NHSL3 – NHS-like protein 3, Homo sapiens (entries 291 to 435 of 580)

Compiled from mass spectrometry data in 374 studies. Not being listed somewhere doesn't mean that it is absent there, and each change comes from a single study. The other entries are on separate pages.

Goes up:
- 2% DMSO vs N2B27 medium without DMSO, in human naive pluripotent stem cells differentiated in 2D culture toward trophectoderm: 2.1-fold
- H2O2 (20 min) vs untreated, in chromatin fraction of human U2OS cells: 4.1-fold (n=4)
- H2O2 (60 min) vs untreated, in chromatin fraction of human U2OS cells: 57-fold (n=4)
- laminar shear stress vs static, in human umbilical vein endothelial cells (HUVEC) cultured under flow or static conditions: 2.4-fold (n=4)
- laminar vs oscillatory shear stress, in human umbilical vein endothelial cells (HUVEC) cultured under flow or static conditions: 2.7-fold (n=4)

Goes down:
- colorectal cancer vs adenoma, in colorectal carcinoma tissue vs colorectal adenoma tissue: 2-fold (n=30)
- cortical organoids (IDMA medium) vs undifferentiated iPSCs, in 10-week cortical organoids differentiated from human induced pluripotent stem cells vs human induced pluripotent stem cells (UCLiOO017-A-1 line): quantified only in iPSC (n=3)
- Toxoplasma gondii infection vs uninfected, in cultured human cells: 1.9-fold (n=6)
- Torin plus CK2 inhibitor vs Torin alone, in cultured human cells (FamB set): 1.3-fold (n=4)
- doxycycline-induced EWSR1-FLI1 knockdown vs untreated, in human EW-1 Ewing sarcoma cells with doxycycline-inducible EWSR1-FLI1 shRNA: 1.7-fold (n=3)
- HSV-1 infection 48 h vs 0 h, in human gingival fibroblasts cultured in vitro: 2.6-fold (n=3)
- high-irradiance blue light vs dark control, in human HaCaT keratinocytes: quantified only in control (n=3)
- high-irradiance red light vs dark control, in human HaCaT keratinocytes: quantified only in control (n=4)
- MG132 vs DMSO in complete medium, in human HEK293T cells: 1.7-fold (n=4)
- MG132 vs DMSO in cysteine-free medium, in human HEK293T cells: 1.7-fold (n=4)
- diclofenac plus interleukin-6 vs interleukin-6 alone, in human HepG2 hepatoma cells: 1.6-fold (n=3)
- acetaminophen vs DMSO vehicle, in human HepG2 hepatoma cells: 1.6-fold (n=3)
- Torin2 (24 h) vs DMSO, in human HMC3 microglial cells: 1.6-fold (n=3)
- day 7 of neuronal induction vs undifferentiated iPSCs, in human iPSC-derived cells carrying doxycycline-inducible NGN2, cultured feeder-free: 6-fold (n=3)
- day 14 of neuronal induction vs undifferentiated iPSCs, in human iPSC-derived cells carrying doxycycline-inducible NGN2, cultured feeder-free: quantified only in iPSC (n=3)
- iPSC 201B7 vs parental dermal fibroblasts, in human induced pluripotent stem cells 201B7 vs human dermal fibroblasts HDF1388 in culture: 2.2-fold (n=3)
- day 3 of neuronal differentiation vs undifferentiated iPSCs, in human KOLF2.1J iPSCs differentiated into neurons in culture: 2.4-fold (n=5)
- day 7 of neuronal differentiation vs undifferentiated iPSCs, in human KOLF2.1J iPSCs differentiated into neurons in culture: 2.7-fold (n=5)
- day 10 of neuronal differentiation vs undifferentiated iPSCs, in human KOLF2.1J iPSCs differentiated into neurons in culture: 3.8-fold (n=5)
- day 14 of neuronal differentiation vs undifferentiated iPSCs, in human KOLF2.1J iPSCs differentiated into neurons in culture: 5.8-fold (n=5); this study has 2 more such comparisons
- erdafitinib-resistant vs parental, in human JMSU1 bladder cancer cells: 1.7-fold (n=3)
- chronic BRAF-inhibitor resistant vs parental, both DMSO-treated, in human K029A melanoma cells: 3.9-fold (n=3)
- pitavastatin plus GGPP vs pitavastatin alone, in BRAF-inhibitor resistant cells, in human K029A melanoma cells: 1.4-fold (n=3)
- LNCaP prostate cancer cells vs benign RWPE-1 cells, both in MEM, in human LNCaP prostate cancer cells vs human RWPE-1 benign prostate epithelial cells: 2-fold (n=3)
- compound T (48 h) vs DMSO, in human LNCaP cells: 1.6-fold (n=3)
- large cell neuroendocrine carcinoma vs adenocarcinoma, in early-stage non-small cell lung cancer tumours: 1.4-fold (n=10)
- co-culture with neural progenitor cells vs spheroids alone, in human MCF-7 breast cancer cells FACS-sorted from 3D spheroids: 1.4-fold (n=4)
- STARD7 shRNA knockdown vs control shRNA, in human MCF7 breast cancer cells: 1.5-fold (n=3)
- doxycycline-induced CDS2 knockout vs DMSO vehicle, in human OMM2.5 uveal melanoma cells expressing Cas9 with a doxycycline-inducible CDS2 sgRNA: 1.7-fold (n=3)
- wheldone (1 µM, 24 h) vs DMSO, in human OV231 ovarian cancer cells: 1.6-fold (n=3)
- PC3 prostate cancer cells vs benign RWPE-1 cells, both in MEM, in human PC3 prostate cancer cells vs human RWPE-1 benign prostate epithelial cells: 2.7-fold (n=3)
- diclofenac (6 h) vs untreated, in primary human hepatocytes in culture: 1.9-fold (n=3)
- signet ring carcinoma cells vs non-cancerous epithelial cells, in laser-microdissected cells from formalin-fixed prostate tissue of a patient with signet ring cell carcinoma: 1.8-fold (n=3)
- 12 h after enzymatic dissociation vs undissociated monolayer, in human induced pluripotent stem cell-derived retinal pigment epithelium monolayers: 1.3-fold (n=3)
- rosiglitazone vs DMSO (8 days), in in vitro differentiated human SGBS adipocytes: 2.1-fold (n=3)
- 10 µM TBBPA vs DMSO (8 days), in in vitro differentiated human SGBS adipocytes: 1.6-fold (n=4)
- 10 µM TBBPS vs DMSO (8 days), in in vitro differentiated human SGBS adipocytes: 1.6-fold (n=4)
- 10 µM TCBPA vs DMSO (8 days), in in vitro differentiated human SGBS adipocytes: 1.6-fold (n=4)
- differentiated vs undifferentiated, wild type, in human SH-SY5Y neuroblastoma cells: quantified only in Undiff WT (n=3)
- differentiation for 10 days vs undifferentiated, wild type, in human SH-SY5Y neuroblastoma cells: 1.7-fold (n=3)
- MZ1-resistant vs parental, in human SUM159 breast cancer cells: 1.5-fold (n=4)

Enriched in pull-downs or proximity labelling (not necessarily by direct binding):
- CAR-BirA BioID vs control construct, in streptavidin pull-downs from human 16HBE bronchial epithelial cells: quantified only in CAR-BirA (n=4)
- wild-type KRAS PhastID pull-down vs no-bait control, in PhastID proximity-labeling streptavidin pull-downs from human A549 cells: 11-fold (n=3)
- KRAS G12C PhastID pull-down vs no-bait control, in PhastID proximity-labeling streptavidin pull-downs from human A549 cells: 9.9-fold (n=3)
- CD9-TurboID vs cytosolic TurboID, 60 min biotin, in streptavidin pull-downs of biotinylated proteins from CD9-knockout human A549 lung epithelial cells: quantified only in CD9 uninfected 60 min (n=3)
- CD9-TurboID vs cytosolic TurboID, 240 min biotin, in streptavidin pull-downs of biotinylated proteins from CD9-knockout human A549 lung epithelial cells: quantified only in CD9 uninfected 240 min (n=3)
- 3xFLAG-AMBRA1 pull-down vs 3xFLAG alone, in anti-FLAG pull-downs from human BT-16 atypical teratoid rhabdoid tumor cells: 3.7-fold (n=5)
- V5-CT45 pull-down vs V5 alone, in anti-V5 pull-downs from human COV318 ovarian cancer cells: quantified only in COV318 V5-CT45 (n=3)
- EPHB6-BirA*-FLAG pull-down vs YFP-BirA*-FLAG control, in streptavidin pull-downs from human Flp-In T-REx HEK293 cells expressing BirA* fusion proteins, treated with tetracycline and biotin: quantified only in EPHB6 bait (n=3)
- miniTurbo-CSNK1G1 (30 min biotin) vs miniTurbo-V5 alone (60 min biotin), in streptavidin pull-downs from human HEK293T cells: quantified only in CK1γ1 bait (n=3)
- EPHA2-BirA*-FLAG BioID vs YFP-BirA*-FLAG control, in streptavidin pull-downs from human HEK293 T-REx cells expressing BirA*-FLAG fusions, induced with tetracycline and treated with biotin: quantified only in EPHA2 BioID (n=3)
- AS25 monobody pull-down vs HA4 Y87A control monobody pull-down, in streptavidin pull-downs with biotinylated monobodies from human K562 cell lysate: 2.2-fold (n=3)
- Flag-GFP-NHSL3 i2 pull-down vs Flag-GFP alone, in tandem affinity purifications (anti-FLAG then anti-GFP) from human MCF10A cells stably expressing Flag-GFP-tagged proteins: quantified only in NHSL3 i2 (n=3)
- Flag-GFP-NHSL3 i3S pull-down vs Flag-GFP alone, in tandem affinity purifications (anti-FLAG then anti-GFP) from human MCF10A cells stably expressing Flag-GFP-tagged proteins: quantified only in NHSL3 i3S (n=3)
- Flag-VHL pull-down vs control pull-down, in anti-FLAG pull-downs from human RCC4 cells: 3.8-fold (n=3)
- ARID1A antibody pull-down vs IgG control, in anti-ARID1A co-immunoprecipitations from human UROtsa urothelial cells: 3.3-fold (n=3)
- FRS2-APEX2 pull-down vs FRS2-mNeonGreen no-APEX control, in serum-free medium, in streptavidin pull-downs of biotin-phenol-labeled proteins from human UW228 medulloblastoma cells expressing FRS2 fusions: 2.9-fold (n=3)

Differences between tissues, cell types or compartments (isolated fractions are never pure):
- late vs early endosomes, infected without amphotericin B, in Homo sapiens A549 cells: 2.5-fold lower (n=3)
- HT-29 cells vs iPSCs, in Homo sapiens: 4.2-fold higher (n=3)
- KURAMOCHI vs OVSAHO cells, in Homo sapiens: 2.8-fold higher (n=6)
- KURAMOCHI vs NIHOVCAR3 cells, in Homo sapiens: 1.7-fold higher (n=6)
- KURAMOCHI vs CAOV3 cells, in Homo sapiens: 1.9-fold higher (n=6)
- nucleus vs whole cell input, in human neural stem cells: 4.1-fold higher (n=4)
- nucleus vs cytosol, in human neural stem cells: 5.2-fold higher (n=4)
- ductal organoids vs exocrine tissue, in Homo sapiens: 4.9-fold higher (n=2)
- RKO cells vs iPSCs, in Homo sapiens: 1.4-fold lower (n=3)
- small extracellular vesicles vs cell lysate, in human SW480 colorectal cancer cells: quantified only in SW480 sEV (n=3)
- small extracellular vesicles vs cell lysate, in human SW620 colorectal cancer cells: quantified only in SW620 sEV (n=3)
- large extracellular vesicles vs cell lysate, in human SW620 colorectal cancer cells: quantified only in SW620 lEV (n=3)

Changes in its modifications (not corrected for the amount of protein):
- S1030 phosphorylation (Q9P206): vvDD-IL2 vaccinia virus infection vs mock, in human PANC-1 pancreatic carcinoma cells: 2.4-fold higher (n=4)
- S138 phosphorylation (Q9P206): 10% serum (10 min) vs untreated, in human BT-474 cells: 2.1-fold lower (n=4)
- S138 phosphorylation (Q9P206): 2 µM rosiglitazone vs solvent control, in differentiated human SGBS adipocytes at day 12: quantified only in rosiglitazone (n=4)
- S145 phosphorylation (Q9P206): 10% serum (10 min) vs untreated, in human BT-474 cells: 1.6-fold higher (n=4)
- S145 phosphorylation (Q9P206): 10% serum (10 min) vs untreated, in human HaCaT cells: 2.3-fold higher (n=4)
- S145 phosphorylation (Q9P206): long-term estrogen-deprived (LTED) vs parental, both serum-starved and unstimulated, in human MCF7 breast cancer cells: 16-fold higher (n=3)
- S145 phosphorylation (Q9P206): vvDD-IL2 vaccinia virus infection vs mock, in human PANC-1 pancreatic carcinoma cells: 1.3-fold higher (n=4)
- S161 phosphorylation (Q9P206): 10% serum (10 min) vs untreated, in human cardiac myocytes (HCM) in culture: 2.4-fold higher (n=4)
- S161 phosphorylation (Q9P206): 10% serum (10 min) vs untreated, in human DLD-1 cells: 2.1-fold higher (n=4)
- S161 phosphorylation (Q9P206): 10% serum (10 min) vs untreated, in human HaCaT cells: 1.6-fold higher (n=4)
- S161 phosphorylation (Q9P206): Salmonella infection (30 min) vs uninfected, in human HCT116 cells: 2-fold higher (n=3)
- S161 phosphorylation (Q9P206): 10% serum (10 min) vs untreated, in human ML-1 cells: 1.8-fold higher (n=4)
- S161 phosphorylation (Q9P206): 8 days vs 0 min of differentiation, in human pluripotent stem cells differentiating into cerebral organoids: 2-fold higher (n=4)
- S161 and/or T162 phosphorylation (Q9P206): cisplatin for 24 h vs untreated, V5-CT45 cells, in human OVCAR5 ovarian cancer cells: 2.6-fold lower (n=4)
- S215 phosphorylation (Q9P206): 10% serum (10 min) vs untreated, in human cardiac myocytes (HCM) in culture: 2.1-fold lower (n=4)
- S280 phosphorylation (Q9P206): 10% serum (10 min) vs untreated, in human BT-474 cells: 1.7-fold higher (n=4)
- S280 phosphorylation (Q9P206): 10% serum (10 min) vs untreated, in human ML-1 cells: 1.7-fold higher (n=4)
- S286 phosphorylation (Q9P206): 10% serum (10 min) vs untreated, in human ML-1 cells: 2-fold lower (n=4)
- S31 phosphorylation (Q9P206): 10% serum (10 min) vs untreated, in human DLD-1 cells: 4.3-fold higher (n=4)
- S31 phosphorylation (Q9P206): 10% serum (10 min) vs untreated, in human ML-1 cells: 2.8-fold higher (n=4)
- S319 phosphorylation (Q9P206): 10% serum (10 min) vs untreated, in human ML-1 cells: 3.4-fold higher (n=4)
- S322 phosphorylation (Q9P206): 10% serum (10 min) vs untreated, in human ML-1 cells: 3.4-fold higher (n=4)
- S322 phosphorylation (Q9P206): cisplatin for 24 h vs untreated, V5 control cells, in human OVCAR5 ovarian cancer cells: 2.4-fold lower (n=4)
- S322 phosphorylation (Q9P206): cisplatin for 24 h vs untreated, V5-CT45 cells, in human OVCAR5 ovarian cancer cells: 3.8-fold lower (n=4)
- S327 phosphorylation (Q9P206): 10% serum (10 min) vs untreated, in human cardiac myocytes (HCM) in culture: 5.4-fold lower (n=4)
- S327 phosphorylation (Q9P206): 10% serum (10 min) vs untreated, in human DLD-1 cells: 3-fold lower (n=4)
- S327 phosphorylation (Q9P206): 10% serum (10 min) vs untreated, in human HaCaT cells: 4.1-fold lower (n=4)
- S327 phosphorylation (Q9P206): 10% serum (10 min) vs untreated, in human ML-1 cells: 3-fold lower (n=4)
- S333 phosphorylation (Q9P206): 10% serum (10 min) vs untreated, in human ML-1 cells: 4.8-fold lower (n=4)
- S333 phosphorylation (Q9P206): vvDD-IL2 vaccinia virus infection vs mock, in human PANC-1 pancreatic carcinoma cells: 1.4-fold higher (n=4)
- S338 phosphorylation (Q9P206): Salmonella infection (30 min) vs uninfected, in human HCT116 cells: 1.6-fold higher (n=3)
- S338 phosphorylation (Q9P206): cisplatin for 24 h vs untreated, V5 control cells, in human OVCAR5 ovarian cancer cells: quantified only in V5 cisplatin 24h (n=4)
- S338 phosphorylation (Q9P206): vvDD-IL2 vaccinia virus infection vs mock, in human PANC-1 pancreatic carcinoma cells: 1.5-fold higher (n=4)
- S339 phosphorylation (Q9P206): 10% serum (10 min) vs untreated, in human cardiac myocytes (HCM) in culture: 2-fold higher (n=4)
- S339 phosphorylation (Q9P206): 10% serum (10 min) vs untreated, in human DLD-1 cells: 3.6-fold higher (n=4)
- S339 phosphorylation (Q9P206): 10% serum (10 min) vs untreated, in human HaCaT cells: 4.7-fold higher (n=4)
- S339 phosphorylation (Q9P206): 10% serum (10 min) vs untreated, in human HepG2 cells: 2.5-fold higher (n=4)
- S339 phosphorylation (Q9P206): 10% serum (10 min) vs untreated, in human ML-1 cells: 2.6-fold higher (n=4)
- S339 phosphorylation (Q9P206): vvDD-IL2 vaccinia virus infection vs mock, in human PANC-1 pancreatic carcinoma cells: 1.3-fold lower (n=4)
- S341 phosphorylation (Q9P206): Salmonella infection (30 min) vs uninfected, in human HCT116 cells: 1.6-fold higher (n=3)
- S341 phosphorylation (Q9P206): cisplatin for 24 h vs untreated, V5 control cells, in human OVCAR5 ovarian cancer cells: 1.9-fold higher (n=4)
- S341 phosphorylation (Q9P206): vvDD-IL2 vaccinia virus infection vs mock, in human PANC-1 pancreatic carcinoma cells: 1.5-fold higher (n=4)
- S341 phosphorylation (Q9P206): DYRK1B-SFB overexpression (doxycycline, 36 h) vs DYRK1B control line, in human RPE1 epithelial cells: 1.4-fold lower (n=2)
- S341 phosphorylation (Q9P206): SCF (30 min) vs untreated, in human skin-derived mast cells cultured from skin: 6.8-fold lower (n=3)
- S341 phosphorylation (Q9P206): SCF (30 min) vs untreated, in human skin-derived mast cells cultured from foreskin tissue: 6.8-fold lower (n=3)
- S342 phosphorylation (Q9P206): hypoxia and glucose deprivation vs normoxia and glucose-replete, in human 5637 bladder cancer cells: 1.8-fold lower (n=3)
- S342 phosphorylation (Q9P206): RICTOR shRNA vs scrambled shRNA, both not irradiated, in human ACHN kidney cancer cells with RICTOR shRNA vs human ACHN kidney cancer cells with scrambled shRNA: 6.9-fold lower (n=4)
- S342 phosphorylation (Q9P206): 10% serum (10 min) vs untreated, in human cardiac myocytes (HCM) in culture: 1.5-fold lower (n=4)
- S342 phosphorylation (Q9P206): 10% serum (10 min) vs untreated, in human HaCaT cells: 1.6-fold lower (n=4)
- S342 phosphorylation (Q9P206): 14H SGK inhibitor vs DMSO, both with IGF1, in human HEK293 cells: 1.8-fold lower (n=3)
- S342 phosphorylation (Q9P206): 10% serum (10 min) vs untreated, in human ML-1 cells: 1.6-fold lower (n=4)
- S342 phosphorylation (Q9P206): lapatinib (24 h) vs DMSO, in human OE19 oesophageal adenocarcinoma cells: 1.7-fold higher (n=3)
- S342 phosphorylation (Q9P206): DYRK1B-SFB overexpression (doxycycline, 36 h) vs DYRK1B control line, in human RPE1 epithelial cells: 1.4-fold higher (n=2)
- S342 phosphorylation (Q9P206): DYRK1A(WT)-SFB overexpression vs parental, in human RPE-1 retinal pigment epithelial cells: 2.3-fold higher (n=4)
- S342 phosphorylation (Q9P206): kinase-dead DYRK1A(K188R)-SFB vs wild-type DYRK1A-SFB overexpression, in human RPE-1 retinal pigment epithelial cells: 2.5-fold lower (n=4)
- S342 phosphorylation (Q9P206): SCF (30 min) vs untreated, in human skin-derived mast cells cultured from skin: 1.6-fold higher (n=3)
- S342 phosphorylation (Q9P206): SCF (30 min) vs untreated, in human skin-derived mast cells cultured from foreskin tissue: 1.6-fold higher (n=3)
- S342 phosphorylation (Q9P206): 4 days vs 0 min of differentiation, in human pluripotent stem cells differentiating into cerebral organoids: 1.5-fold lower (n=4)
- S342 phosphorylation (Q9P206): 8 days vs 0 min of differentiation, in human pluripotent stem cells differentiating into cerebral organoids: 1.3-fold lower (n=4)
- S379 phosphorylation (Q9P206): cisplatin for 24 h vs untreated, V5 control cells, in human OVCAR5 ovarian cancer cells: quantified only in V5 cisplatin 24h (n=4)
- S391 phosphorylation (Q9P206): 10% serum (10 min) vs untreated, in human HaCaT cells: 15-fold higher (n=4)
- S404 phosphorylation (Q9P206): okadaic acid vs untreated, in human retinal pigment epithelial cells: 1.6-fold lower (n=3)
- S409 phosphorylation (Q9P206): CT45 siRNA vs control siRNA, carboplatin, in human 59M ovarian cancer cells: 1.8-fold higher (n=4)
- S409 phosphorylation (Q9P206): cisplatin for 24 h vs untreated, V5-CT45 cells, in human OVCAR5 ovarian cancer cells: 2.8-fold higher (n=4)
- S409 phosphorylation (Q9P206): SCF (8 min) vs untreated, in human skin-derived mast cells cultured from skin: 1.8-fold higher (n=3)
- S409 phosphorylation (Q9P206): SCF (30 min) vs untreated, in human skin-derived mast cells cultured from skin: 1.9-fold higher (n=3)
- S409 phosphorylation (Q9P206): SCF (8 min) vs untreated, in human skin-derived mast cells cultured from foreskin tissue: 1.8-fold higher (n=3)
- S409 phosphorylation (Q9P206): SCF (30 min) vs untreated, in human skin-derived mast cells cultured from foreskin tissue: 1.9-fold higher (n=3)
- S418 phosphorylation (Q9P206): cisplatin for 24 h vs untreated, V5 control cells, in human OVCAR5 ovarian cancer cells: quantified only in V5 cisplatin 24h (n=4)
- S421 phosphorylation (Q9P206): copanlisib plus subasumstat (24 h) vs vehicle control (24 h), in human pancreatic ductal adenocarcinoma cells: 1.9-fold lower (n=3)
- S421 phosphorylation (Q9P206): DYRK1A(WT)-SFB overexpression vs parental, in human RPE-1 retinal pigment epithelial cells: 1.4-fold higher (n=4)